## TKFC (Triokinase/FMN cyclase), Bos taurus

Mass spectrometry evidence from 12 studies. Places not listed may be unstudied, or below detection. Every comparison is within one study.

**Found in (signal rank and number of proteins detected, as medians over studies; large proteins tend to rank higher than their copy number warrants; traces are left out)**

- kidney | #160 of 5200 (1 study)
- anterior pituitary | #470 of 3800 (1 study)
- submandibular gland | #620 of 3100 (1 study)
- arcuate nucleus | #940 of 4300 (1 study)
- sperm | #710 of 1700 (3 studies, 420 to 780)
- testis | #1600 of 4400 (1 study)
- rumen epithelium | #1500 of 3000 (1 study)
- cumulus cells | #1400 of 2100 (1 study)

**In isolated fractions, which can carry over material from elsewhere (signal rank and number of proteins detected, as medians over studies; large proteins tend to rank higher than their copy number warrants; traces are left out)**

- rod outer segments, membranes | #440 of 2900 (1 study)
- seminal plasma, extracellular vesicles | #360 of 1800 (1 study)

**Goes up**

- primary bovine myoblast lines derived from skeletal muscle and expanded in culture | conventional differentiation medium vs undifferentiated myoblasts in myoblast medium | 1.5× (n=2)